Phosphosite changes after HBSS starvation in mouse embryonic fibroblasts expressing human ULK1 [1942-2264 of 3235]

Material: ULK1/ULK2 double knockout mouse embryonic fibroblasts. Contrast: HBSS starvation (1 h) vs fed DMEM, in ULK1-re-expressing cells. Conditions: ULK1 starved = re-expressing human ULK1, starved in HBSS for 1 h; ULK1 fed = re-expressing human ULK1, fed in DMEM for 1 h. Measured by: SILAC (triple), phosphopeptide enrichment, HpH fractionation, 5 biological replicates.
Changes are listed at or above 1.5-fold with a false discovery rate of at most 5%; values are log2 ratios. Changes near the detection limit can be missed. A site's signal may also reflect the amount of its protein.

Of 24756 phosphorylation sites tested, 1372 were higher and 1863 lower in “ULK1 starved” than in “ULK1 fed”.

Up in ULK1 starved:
Serine/arginine repetitive matrix protein 2 (Srrm2 S984) [Q8BTI8]: +0.7; Leucine-rich repeat flightless-interacting protein 1 (Lrrfip1 S649) [Q3UZ39]: +0.7; Ubiquitin conjugation factor E4 B (Ube4b S124) [Q9ES00]: +0.7; DNA-binding protein RFX7 (Rfx7 S1125) [F8VPJ6]: +0.7; Sequestosome-1 (Sqstm1 T269) [Q64337]: +0.7; Protein cramped-like (Cramp1 S651) [Q6PG95]: +0.7; Transcription initiation factor TFIID subunit 3 (Taf3 T365) [Q5HZG4]: +0.7; Tropomyosin alpha-4 chain (Tpm4 T216) [Q6IRU2]: +0.7; Ephrin type-A receptor 2 (Epha2 S941) [Q03145]: +0.7; Cerebellar degeneration-related protein 2-like (Cdr2l S393) [A2A6T1]: +0.7; Hsp90 co-chaperone Cdc37 (Cdc37 S121) [Q61081]: +0.7; DNA (cytosine-5)-methyltransferase 1 (Dnmt1 S1421) [P13864]: +0.7; Microtubule-associated tumor suppressor 1 homolog (Mtus1 S1185) [Q5HZI1]: +0.7; Centrosomal protein of 170 kDa (Cep170 T1068) [Q6A065]: +0.7; Gene model 906, (NCBI) (Spata31e3 S607) [Q3V0M1]: +0.7; Oligoribonuclease, mitochondrial (Rexo2 S237) [Q9D8S4]: +0.7; Serine/arginine repetitive matrix protein 2 (Srrm2 S1264) [Q8BTI8]: +0.7; STE20/SPS1-related proline-alanine-rich protein kinase (Stk39 T366) [Q9Z1W9]: +0.7; Moesin (Msn S504) [P26041]: +0.7; Guanine nucleotide-binding protein-like 3 (Gnl3 S95) [Q8CI11]: +0.7; MAP kinase-activating death domain protein (Madd S1237) [Q80U28]: +0.7; DNA excision repair protein ERCC-6-like (Ercc6l S852) [Q8BHK9]: +0.7; Unconventional myosin-IXb (Myo9b S1327) [Q9QY06]: +0.7; DNA repair protein XRCC1 (Xrcc1 S446) [Q60596]: +0.7; FH1/FH2 domain-containing protein 1 (Fhod1 S527) [Q6P9Q4]: +0.7; Myocyte-specific enhancer factor 2D (Mef2d S251) [Q63943]: +0.7; Heat shock protein HSP 90-beta (Hsp90ab1 S391) [P11499]: +0.7; Brefeldin A-inhibited guanine nucleotide-exchange protein 2 (Arfgef2 S276) [A2A5R2]: +0.7; Cyclin-dependent kinase 13 (Cdk13 S329) [Q69ZA1]: +0.7.
Matrin-3 (Matr3 T740) [Q8K310]: +0.7; Coatomer subunit beta' (Copb2 S859) [O55029]: +0.7; DNA-binding protein RFX7 (Rfx7 S379) [F8VPJ6]: +0.7; Lymphocyte antigen 75 (Ly75 S1704) [Q60767]: +0.7; Cerebellar degeneration-related protein 2-like (Cdr2l S180) [A2A6T1]: +0.7; F-actin-uncapping protein LRRC16A (Carmil1 S122) [Q6EDY6]: +0.7; Protein PRRC2C (Prrc2c S1221) [Q3TLH4]: +0.7; Moesin (Msn S576) [P26041]: +0.7; RNA pseudouridylate synthase domain-containing protein 1 (Rpusd1 S271) [Q8VCZ8]: +0.7; Serine/arginine repetitive matrix protein 2 (Srrm2 S1649) [Q8BTI8]: +0.7; Opioid growth factor receptor (Ogfr S581) [Q99PG2]: +0.7; Kinesin-1 heavy chain (Kif5b S933) [Q61768]: +0.7; Ubiquitin conjugation factor E4 B (Ube4b T234) [Q9ES00]: +0.7; Centrosome-associated protein 350 (Cep350 S2391) [E9Q309]: +0.7; REST corepressor 1 (Rcor1 S121) [Q8CFE3]: +0.7; Nuclear autoantigenic sperm protein (Nasp S30) [Q99MD9]: +0.7; Echinoderm microtubule-associated protein-like 3 (Eml3 S157) [Q8VC03]: +0.7; Activating transcription factor 7-interacting protein 1 (Atf7ip S57) [Q7TT18]: +0.7; Serine/threonine-protein kinase WNK1 (Wnk1 S1973) [P83741]: +0.7; F-box/LRR-repeat protein 19 (Fbxl19 S235) [Q6PB97]: +0.7; rRNA methyltransferase 3, mitochondrial (Mrm3 S42) [Q5ND52]: +0.7; Oxysterol-binding protein-related protein 9 (Osbpl9 S314) [A2A8Z1]: +0.7; WD repeat-containing protein 62 (Wdr62 S1255) [Q3U3T8]: +0.7; A-kinase anchor protein 1, mitochondrial (Akap1 S428) [O08715]: +0.7; Forkhead box protein O1 (Foxo1 S284) [Q9R1E0]: +0.7; FYVE and coiled-coil domain-containing protein 1 (Fyco1 S329) [Q8VDC1]: +0.7; Selenoprotein N (Selenon S13) [D3Z2R5]: +0.7; Zinc finger protein with KRAB and SCAN domains 3 (Zkscan3 S223) [Q91VW9]: +0.7; BLOC-2 complex member HPS5 (Hps5 S534) [P59438]: +0.7.
Cysteine--tRNA ligase, cytoplasmic (Cars1 S102) [Q9ER72]: +0.7; Zinc finger protein 462 (Znf462 S1736) [B1AWL2]: +0.7; Structure-specific endonuclease subunit SLX4 (Slx4 S926) [Q6P1D7]: +0.7; Ran-binding protein 3 (Ranbp3 S277) [Q9CT10]: +0.7; Flap endonuclease GEN homolog 1 (Gen1 S268) [Q8BMI4]: +0.7; Nuclear pore complex protein Nup98-Nup96 (Nup98 S839) [Q6PFD9]: +0.7; Phosphofurin acidic cluster sorting protein 1 (Pacs1 T44) [Q8K212]: +0.7; Deoxyuridine 5'-triphosphate nucleotidohydrolase (Dut T149) [Q9CQ43]: +0.7; DnaJ homolog subfamily C member 17 (Dnajc17 S112) [Q91WT4]: +0.7; Dihydrolipoyllysine-residue acetyltransferase component of pyruvate dehydrogenase complex, mitochondrial (Dlat S99) [Q8BMF4]: +0.7; CRK SH3-binding GNRP (Rapgef1 S233) [Q3UHC1]: +0.7; E3 ubiquitin-protein ligase MYCBP2 (Mycbp2 S2983) [Q7TPH6]: +0.7; Phosphatidate cytidylyltransferase 2 (Cds2 S20) [Q99L43]: +0.7; E3 ubiquitin-protein ligase CHFR (Chfr S214) [Q810L3]: +0.7; Zinc finger SWIM domain-containing protein 8 (Zswim8 S48) [Q3UHH1]: +0.7; StAR-related lipid transfer protein 13 (Stard13 S182) [Q923Q2]: +0.7; Elongation factor-like GTPase 1 (Efl1 S474) [Q8C0D5]: +0.7; Twist-related protein 2 (Twist2 S44) [Q9D030]: +0.7; Protein C-mannosyl-transferase DPY19L1 (Dpy19l1 T43) [A6X919]: +0.7; Polyamine-modulated factor 1 (Pmf1 S18) [Q9CPV5]: +0.7; Pericentriolar material 1 protein (Pcm1 S1766) [Q9R0L6]: +0.7; Dyslexia-associated protein KIAA0319-like protein (Kiaa0319l S977) [Q8K135]: +0.7; Pleckstrin homology domain-containing family O member 2 (Plekho2 S395) [Q8K124]: +0.7; Drebrin (Dbn1 S274) [Q9QXS6]: +0.7; FERM domain-containing protein 4A (Frmd4a S679) [Q8BIE6]: +0.7; Reticulophagy regulator 3 (Retreg3 S28) [Q9CQV4]: +0.7; Coiled-coil domain-containing protein 9B (Ccdc9b S404) [A3KGF9]: +0.7; Metal transporter CNNM4 (Cnnm4 S661) [Q69ZF7]: +0.7; Forkhead box protein O3 (Foxo3 S293) [Q9WVH4]: +0.7.
FH1/FH2 domain-containing protein 1 (Fhod1 S502) [Q6P9Q4]: +0.7; Zinc finger protein 37 (Zfp37 S69) [P17141]: +0.7; E3 ubiquitin-protein ligase TTC3 (Ttc3 S1060) [O88196]: +0.7; Diacylglycerol kinase theta (Dgkq S26) [Q6P5E8]: +0.7; Inositol hexakisphosphate and diphosphoinositol-pentakisphosphate kinase 1 (Ppip5k1 S959) [A2ARP1]: +0.7; Sphingomyelin phosphodiesterase 4 (Smpd4 S130) [Q6ZPR5]: +0.7; Microtubule-associated protein 1B (Map1b S829) [P14873]: +0.7; Neuroblastoma amplified sequence (Nbas S373) [E9Q411]: +0.7; Phosphatidylinositol-3,5-bisphosphate 3-phosphatase MTMR2 (Mtmr2 S21) [Q9Z2D1]: +0.7; KICSTOR complex protein SZT2 (Szt2 S722) [A2A9C3]: +0.7; Epsin-2 (Epn2 T465) [Q8CHU3]: +0.7; Rho guanine nucleotide exchange factor 5 (Arhgef5 S720) [E9Q7D5]: +0.7; Zinc finger BED domain-containing protein 3 (Zbed3 S191) [Q9D0L1]: +0.7; GTPase-activating protein and VPS9 domain-containing protein 1 (Gapvd1 S1042) [Q6PAR5]: +0.7; Microtubule-associated protein 4 (Map4 S99) [P27546]: +0.7; Serine/threonine-protein phosphatase 6 regulatory subunit 1 (Ppp6r1 S826) [Q7TSI3]: +0.7; GAS2-like protein 1 (Gas2l1 S493) [Q8JZP9]: +0.7; Zinc finger CCCH domain-containing protein 14 (Zc3h14 S579) [Q8BJ05]: +0.7; Golgi-specific brefeldin A-resistance guanine nucleotide exchange factor 1 (Gbf1 S349) [Q6DFZ1]: +0.7; AP-3 complex subunit beta-1 (Ap3b1 S610) [Q9Z1T1]: +0.7; CCR4-NOT transcription complex subunit 4 (Cnot4 S324) [Q8BT14]: +0.7; Treacle protein (Tcof1 T860) [O08784]: +0.7; Intersectin-1 (Itsn1 S558) [Q9Z0R4]: +0.7; Integrator complex subunit 1 (Ints1 S104) [Q6P4S8]: +0.7; NSFL1 cofactor p47 (Nsfl1c S272) [Q9CZ44]: +0.7; BAR/IMD domain-containing adapter protein 2 (Baiap2 S269) [Q8BKX1]: +0.7; Centrosomal protein of 170 kDa protein B (Cep170b S882) [Q80U49]: +0.7; Band 4.1-like protein 3 (Epb41l3 T495) [Q9WV92]: +0.7; Transforming growth factor beta-1-induced transcript 1 protein (Tgfb1i1 S68) [Q62219]: +0.7.
Protein jagunal homolog 1 (Jagn1 S15) [Q5XKN4]: +0.7; Inositol 1,4,5-trisphosphate-gated calcium channel ITPR3 (Itpr3 S2669) [P70227]: +0.7; Tensin-2 (Tns2 S648) [Q8CGB6]: +0.7; Fatty acid synthase (Fasn T976) [P19096]: +0.7; TATA element modulatory factor (Tmf1 S540) [B9EKI3]: +0.7; Aconitate hydratase, mitochondrial (Aco2 S559) [Q99KI0]: +0.7; (E3-independent) E2 ubiquitin-conjugating enzyme UBE2O (Ube2o S510) [Q6ZPJ3]: +0.7; Rho family-interacting cell polarization regulator 1 (Ripor1 S347) [Q68FE6]: +0.7; Probable E3 ubiquitin-protein ligase HECTD2 (Hectd2 S9) [Q8CDU6]: +0.7; Ubiquitin carboxyl-terminal hydrolase 20 (Usp20 S415) [Q8C6M1]: +0.7; Histone acetyltransferase KAT5 (Kat5 S199) [Q8CHK4]: +0.7; Inosine-5'-monophosphate dehydrogenase 2 (Impdh2 S122) [P24547]: +0.7; FH1/FH2 domain-containing protein 1 (Fhod1 S524) [Q6P9Q4]: +0.7; SUN domain-containing protein 2 (Sun2 S66) [Q8BJS4]: +0.7; Filamin-A (Flna S2338) [Q8BTM8]: +0.7; Inhibitor of Bruton tyrosine kinase (Ibtk S1046) [Q6ZPR6]: +0.7; Zinc finger protein 40 (Hivep1 S1045) [Q03172]: +0.7; Proteasome inhibitor PI31 subunit (Psmf1 S153) [Q8BHL8]: +0.7; Nuclear autoantigenic sperm protein (Nasp S466) [Q99MD9]: +0.7; 182 kDa tankyrase-1-binding protein (Tnks1bp1 T238) [P58871]: +0.7; 60 kDa heat shock protein, mitochondrial (Hspd1 S488) [P63038]: +0.7; RB1-inducible coiled-coil protein 1 (Rb1cc1 S646) [Q9ESK9]: +0.7; ATP-binding cassette sub-family C member 5 (Abcc5 S553) [Q9R1X5]: +0.7; Protein FAM135A (Fam135a S707) [Q6NS59]: +0.7; Treacle protein (Tcof1 S1263) [O08784]: +0.7; Fibronectin type III and SPRY domain-containing protein 1 (Fsd1 S486) [Q7TPM6]: +0.7; Alpha-actinin-4 (Actn4 S160) [P57780]: +0.7; Ubiquitin carboxyl-terminal hydrolase 47 (Usp47 S911) [Q8BY87]: +0.7; Condensin complex subunit 2 (Ncaph T182) [Q8C156]: +0.7.
Ubiquitin conjugation factor E4 B (Ube4b S238) [Q9ES00]: +0.7; Nuclear pore complex protein Nup98-Nup96 (Nup98 S653) [Q6PFD9]: +0.7; Transmembrane protein 237 (Tmem237 S119) [Q3V0J1]: +0.7; Nuclear receptor corepressor 2 (Ncor2 S152) [Q9WU42]: +0.7; Coiled-coil domain-containing protein 9B (Ccdc9b T146) [A3KGF9]: +0.7; Serine/arginine repetitive matrix protein 2 (Srrm2 S1650) [Q8BTI8]: +0.7; Zinc finger and BTB domain-containing protein 48 (Zbtb48 S193) [Q1H9T6]: +0.7; PDZ and LIM domain protein 7 (Pdlim7 T96) [Q3TJD7]: +0.7; Plectin (Plec S114) [Q9QXS1]: +0.7; Nik-related protein kinase (Nrk S801) [Q9R0G8]: +0.7; Microtubule-associated protein 4 (Map4 T503) [P27546]: +0.7; Ubiquitin-like modifier-activating enzyme 1 (Uba1 S24) [Q02053]: +0.7; BAG family molecular chaperone regulator 3 (Bag3 S274) [Q9JLV1]: +0.7; Protein FAM83H (Fam83h S522) [Q148V8]: +0.7; Nuclear autoantigenic sperm protein (Nasp S617) [Q99MD9]: +0.7; Deoxynucleoside triphosphate triphosphohydrolase SAMHD1 (Samhd1 S49) [Q60710]: +0.7; Capping protein-inhibiting regulator of actin dynamics (Cracd S1076) [Q5PR69]: +0.7.

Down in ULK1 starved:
Epidermal growth factor receptor substrate 15-like 1 (Eps15l1 S244) [Q60902]: -1.0; Cyclin-dependent kinase 11B (Cdk11b S270) [P24788]: -1.0; Solute carrier family 2, facilitated glucose transporter member 4 (Slc2a4 S488) [P14142]: -1.0; Vimentin (Vim S459) [P20152]: -1.0; Ubiquitin conjugation factor E4 B (Ube4b S31) [Q9ES00]: -1.0; Protein diaphanous homolog 3 (Diaph3 S1070) [Q9Z207]: -1.0; Nipped-B-like protein (Nipbl S284) [Q6KCD5]: -1.0; Insulin receptor substrate 1 (Irs1 S887) [P35569]: -1.0; S1 RNA-binding domain-containing protein 1 (Srbd1 S89) [Q497V5]: -1.0; Nesprin-3 (Syne3 S634) [Q4FZC9]: -1.0; T-box transcription factor TBX3 (Tbx3 S373) [P70324]: -1.0; LIM domain-containing protein 1 (Limd1 S139) [Q9QXD8]: -1.0; Protein Wiz (Wiz S1179) [O88286]: -1.0; Ubiquitin carboxyl-terminal hydrolase 24 (Usp24 S2558) [B1AY13]: -1.0; FERM, ARHGEF and pleckstrin domain-containing protein 1 (Farp1 S336) [F8VPU2]: -1.0.
Golgi reassembly-stacking protein 2 (Gorasp2 S411) [Q99JX3]: -1.0; Actin-binding LIM protein 1 (Ablim1 S466) [Q8K4G5]: -1.0; Mitotic deacetylase associated SANT domain protein (Mideas S624) [E9Q2I4]: -1.0; Annexin A5 (Anxa5 T116) [P48036]: -1.0; Nucleolar protein 56 (Nop56 T546) [Q9D6Z1]: -1.0; Cell division cycle-associated 7-like protein (Cdca7l S136) [Q922M5]: -1.0; Testis-expressed protein 2 (Tex2 S265) [Q6ZPJ0]: -1.0; Cell division cycle protein 20 homolog (Cdc20 T106) [Q9JJ66]: -1.0; Small ribosomal subunit protein eS10 (Rps10 S146) [P63325]: -1.0; Crystallin beta-gamma domain containing 1 (Crybg1 T1025) [A0A0G2JG52]: -1.0; Phosphoprotein associated with glycosphingolipid-enriched microdomains 1 (Pag1 S350) [Q3U1F9]: -1.0; E3 ubiquitin-protein ligase RNF4 (Rnf4 S98) [Q9QZS2]: -1.0; A-kinase anchor protein 8 (Akap8 S325) [Q9DBR0]: -1.0; Dedicator of cytokinesis protein 7 (Dock7 S888) [Q8R1A4]: -1.0; Chromodomain-helicase-DNA-binding protein 1 (Chd1 S1619) [P40201]: -1.0.
PHD finger protein 3 (Phf3 S1909) [B2RQG2]: -1.0; Lamin-B2 (Lmnb2 S15) [P21619]: -1.0; Zinc finger protein ubi-d4 (Dpf2 T248) [Q61103]: -1.0; Calumenin (Calu S69) [O35887]: -1.0; Kinesin-like protein KIF21A (Kif21a S843) [Q9QXL2]: -1.0; PALM2-AKAP2 fusion protein (Pakap T215) [O54931]: -0.9; Dual specificity mitogen-activated protein kinase kinase 6 (Map2k6 T28) [P70236]: -0.9; StAR-related lipid transfer protein 13 (Stard13 S572) [Q923Q2]: -0.9; Ahnak2 S517 [E9PYB0]: -0.9; Transcription initiation factor TFIID subunit 3 (Taf3 S229) [Q5HZG4]: -0.9; Phosphatidylinositol 4-phosphate 3-kinase C2 domain-containing subunit alpha (Pik3c2a S261) [Q61194]: -0.9; Stathmin (Stmn1 S38) [P54227]: -0.9; Ankyrin repeat domain 50 (Ankrd50 S1130) [F7BE84]: -0.9; Histone H1.2 (H1-2 S2) [P15864]: -0.9; DENN domain-containing protein 2B (Dennd2b S528) [Q924W7]: -0.9.
Lymphocyte-specific helicase (Hells S486) [Q60848]: -0.9; Neurofilament medium polypeptide (Nefm S12 and/or Y14) [P08553]: -0.9; Dynamin-1-like protein (Dnm1l S275) [Q8K1M6]: -0.9; Rap1 GTPase-activating protein 2 (Rap1gap2 S594) [Q5SVL6]: -0.9; Transcriptional regulator ATRX (Atrx S1075) [Q61687]: -0.9; Pleckstrin homology domain-containing family G member 3 (Plekhg3 S1129) [Q4VAC9]: -0.9; SH3 and PX domain-containing protein 2A (Sh3pxd2a S1034) [O89032]: -0.9; Predicted gene 7694 (Gm7694 S247) [J3QNH8]: -0.9; Replication factor C subunit 1 (Rfc1 S1070) [P35601]: -0.9; Runt-related transcription factor 1 (Runx1 S212) [Q03347]: -0.9; Rho guanine nucleotide exchange factor 6 (Arhgef6 S224) [Q8K4I3]: -0.9; SAM and SH3 domain-containing protein 1 (Sash1 S892) [P59808]: -0.9; Small ribosomal subunit protein uS10 (Rps20 T9) [P60867]: -0.9; SH3 domain-containing protein 19 (Sh3d19 S274) [Q91X43]: -0.9; Eukaryotic translation initiation factor 4 gamma 1 (Eif4g1 S230) [Q6NZJ6]: -0.9.
Trifunctional enzyme subunit alpha, mitochondrial (Hadha S120) [Q8BMS1]: -0.9; Cationic amino acid transporter 2 (Slc7a2 S28) [P18581]: -0.9; Docking protein 1 (Dok1 S269) [P97465]: -0.9; Myb-binding protein 1A (Mybbp1a S1303) [Q7TPV4]: -0.9; BAR/IMD domain-containing adapter protein 2-like 1 (Baiap2l1 S421) [Q9DBJ3]: -0.9; Myocardin-related transcription factor B (Mrtfb S531) [P59759]: -0.9; mRNA decay activator protein ZFP36L1 (Zfp36l1 S54) [P23950]: -0.9; Protein NDRG1 (Ndrg1 S330) [Q62433]: -0.9; Forkhead box protein K2 (Foxk2 S389) [Q3UCQ1]: -0.9; Nuclear factor 1 X-type (Nfix S250) [P70257]: -0.9; Polymerase delta-interacting protein 3 (Poldip3 S133) [Q8BG81]: -0.9; Protein FAM131B (Fam131b S117) [Q3TY60]: -0.9; Rho guanine nucleotide exchange factor 17 (Arhgef17 S906) [Q80U35]: -0.9; Ubiquitin-associated protein 1 (Ubap1 S146) [Q8BH48]: -0.9; Protein Wiz (Wiz S1370) [O88286]: -0.9.
Rap guanine nucleotide exchange factor (GEF) 6 (Rapgef6 S1165) [Q5NCJ1]: -0.9; Zinc finger, MYND-type containing 8 (Zmynd8 S429) [A2A484]: -0.9; Cationic amino acid transporter 2 (Slc7a2 S645) [P18581]: -0.9; Condensin complex subunit 2 (Ncaph T43) [Q8C156]: -0.9; Iroquois-class homeodomain protein IRX-5 (Irx5 S273) [Q9JKQ4]: -0.9; Ski oncogene (Ski S391) [Q60698]: -0.9; Synemin (Synm S1087) [Q70IV5]: -0.9; BUD13 homolog (Bud13 S148) [Q8R149]: -0.9; Rhotekin-2 (Rtkn2 S406) [Q14B46]: -0.9; DNA (cytosine-5)-methyltransferase 1 (Dnmt1 S15) [P13864]: -0.9; Actin-binding LIM protein 1 (Ablim1 S479) [Q8K4G5]: -0.9; AT-rich interactive domain-containing protein 5A (Arid5a S458) [Q3U108]: -0.9; Pre-B-cell leukemia transcription factor-interacting protein 1 (Pbxip1 S164) [Q3TVI8]: -0.9; CTTNBP2 N-terminal-like protein (Cttnbp2nl S556) [Q99LJ0]: -0.9; Tight junction protein 1 (Tjp1 T354) [P39447]: -0.9.
Alpha-1B adrenergic receptor (Adra1b S464) [P97717]: -0.9; Eukaryotic translation initiation factor 4B (Eif4b S418) [Q8BGD9]: -0.9; Zinc finger protein AEBP2 (Aebp2 S21) [Q9Z248]: -0.9; Ankyrin repeat domain 50 (Ankrd50 S1146) [F7BE84]: -0.9; PH-interacting protein (Phip S692) [Q8VDD9]: -0.9; G430095P16Rik S107 [E9Q913]: -0.9; Zinc finger protein 263 (Znf263 S333) [Q8CF60]: -0.9; Centromere protein C (Cenpc S258) [P49452]: -0.9; AT-rich interactive domain-containing protein 5B (Arid5b S1032) [Q8BM75]: -0.9; Zinc finger protein GLIS3 (Glis3 S188) [Q6XP49]: -0.9; Nuclear receptor coactivator 6 (Ncoa6 S1485) [Q9JL19]: -0.9; Protein PRRC2B (Prrc2b S1469) [Q7TPM1]: -0.9; Cofilin-2 (Cfl2 S3) [P45591]: -0.9; Fibroblast growth factor receptor-like 1 (Fgfrl1 S129) [Q91V87]: -0.9; Probable JmjC domain-containing histone demethylation protein 2C (Jmjd1c T324) [Q69ZK6]: -0.9.
Mucolipin-1 (Mcoln1 T34) [Q99J21]: -0.9; Structural maintenance of chromosomes flexible hinge domain-containing protein 1 (Smchd1 T1936) [Q6P5D8]: -0.9; Transcriptional activator GLI3 (Gli3 S445) [Q61602]: -0.9; Centromere protein U (Cenpu T174) [Q8C4M7]: -0.9; Nucleolar and coiled-body phosphoprotein 1 (Nolc1 T400) [E9Q5C9]: -0.9; La-related protein 1 (Larp1 S1032) [Q6ZQ58]: -0.9; Rho GTPase-activating protein 29 (Arhgap29 S920) [Q8CGF1]: -0.9; Pleckstrin homology-like domain family B member 1 (Phldb1 S431) [Q6PDH0]: -0.9; Rho guanine nucleotide exchange factor TIAM1 (Tiam1 S1008) [Q60610]: -0.9; Jupiter microtubule associated homolog 1 (Jpt1 T54) [P97825]: -0.9; Zinc finger E-box-binding homeobox 2 (Zeb2 S741) [Q9R0G7]: -0.9; SNW domain-containing protein 1 (Snw1 S232) [Q9CSN1]: -0.9; Epidermal growth factor receptor kinase substrate 8 (Eps8 S546) [Q08509]: -0.9; Serine/arginine-rich splicing factor 10 (Srsf10 T92) [Q9R0U0]: -0.9; Serine/arginine repetitive matrix protein 2 (Srrm2 S1535) [Q8BTI8]: -0.9.
ATPase family AAA domain-containing protein 5 (Atad5 S44) [Q4QY64]: -0.9; Filamin-B (Flnb S2369) [Q80X90]: -0.9; Deoxynucleotidyltransferase terminal-interacting protein 2 (Dnttip2 T612) [Q8R2M2]: -0.9; NOP protein chaperone 1 (Nopchap1 S177) [Q9CX66]: -0.9; RNA-splicing ligase RtcB homolog (Rtcb S208) [Q99LF4]: -0.9; Fibronectin type-III domain-containing protein 3A (Fndc3a S244) [Q8BX90]: -0.9; Testis-expressed protein 264 homolog (Tex264 S302) [E9Q137]: -0.9; Protein ELYS (Ahctf1 T1824) [Q8CJF7]: -0.9; Protein phosphatase EYA3 (Eya3 T206) [P97480]: -0.9; Protein transport protein Sec61 subunit beta (Sec61b S49) [Q9CQS8]: -0.9; Zinc finger protein AEBP2 (Aebp2 S199) [Q9Z248]: -0.9; Tuberin (Tsc2 S1132) [Q61037]: -0.9; T-box transcription factor TBX3 (Tbx3 S435) [P70324]: -0.9; La-related protein 4B (Larp4b S400) [Q6A0A2]: -0.9; Death-associated protein kinase 3 (Dapk3 S301) [O54784]: -0.9.
Mitotic checkpoint serine/threonine-protein kinase BUB1 (Bub1 S447) [O08901]: -0.9; Multifunctional protein CAD (Cad T1884) [B2RQC6]: -0.9; Histone-lysine N-methyltransferase SUV39H1 (Suv39h1 S391) [O54864]: -0.9; Nuclear autoantigen Sp-100 (Sp100 S7) [O35892]: -0.9; Leucine-rich repeat transmembrane protein FLRT3 (Flrt3 S593) [Q8BGT1]: -0.9; Afadin (Afdn S1454) [Q9QZQ1]: -0.9; Craniofacial development protein 1 (Cfdp1 S203) [O88271]: -0.9; Nuclear factor interleukin-3-regulated protein (Nfil3 S286) [O08750]: -0.9; Myosin phosphatase Rho-interacting protein (Mprip S289) [P97434]: -0.9; Transcription factor 7-like 2 (Tcf7l2 S154) [Q924A0]: -0.9; G1/S-specific cyclin-D3 (Ccnd3 S264) [P30282]: -0.9; Cyclic AMP-dependent transcription factor ATF-2 (Atf2 T51) [P16951]: -0.9; RELT-like protein 1 (Rell1 S245) [Q8K2J7]: -0.9; Caveolae-associated protein 2 (Cavin2 S204) [Q63918]: -0.9; Family with sequence similarity 171, member A1 (Fam171a1 S422) [A2ATK9]: -0.9.
Neogenin (Neo1 S1225) [P97798]: -0.9; U3 small nucleolar RNA-interacting protein 2 (Rrp9 S51) [Q91WM3]: -0.9; Sorting nexin-2 (Snx2 T104) [Q9CWK8]: -0.9; Reticulon-4 (Rtn4 S11) [Q99P72]: -0.9; Sal-like protein 2 (Sall2 S243) [Q9QX96]: -0.9; Inner centromere protein (Incenp S259) [Q9WU62]: -0.9; Uracil-DNA glycosylase (Ung S57) [P97931]: -0.9; Serine/threonine-protein kinase PAK 3 (Pak3 S154) [Q61036]: -0.9; Chromosome alignment-maintaining phosphoprotein 1 (Champ1 S375) [Q8K327]: -0.9; Zinc finger protein 281 (Znf281 S252) [Q99LI5]: -0.9; Msx2-interacting protein (Spen S2001) [Q62504]: -0.9.